## PE O-18:3_20:5

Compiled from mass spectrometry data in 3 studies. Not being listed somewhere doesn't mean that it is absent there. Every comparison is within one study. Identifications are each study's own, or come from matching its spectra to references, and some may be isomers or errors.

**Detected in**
* skeletal muscle (Danio rerio) [1 study]
* adrenal gland (Mus musculus) [1 study]
* brown adipose tissue (Mus musculus) [1 study]
* kidney (Mus musculus) [1 study]
* small intestine (Mus musculus) [1 study]
* optic chiasm (Xenopus laevis) [1 study]
* optic tectum (Xenopus laevis) [1 study]

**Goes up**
* Fads2 knockout vs wild type — brown adipose tissue of 8-10 week old male C57BL/6J mice — 3.6× (n=3)
* Fads2 knockout vs wild type — kidney of 8-10 week old male C57BL/6J mice — 2.9× (n=3)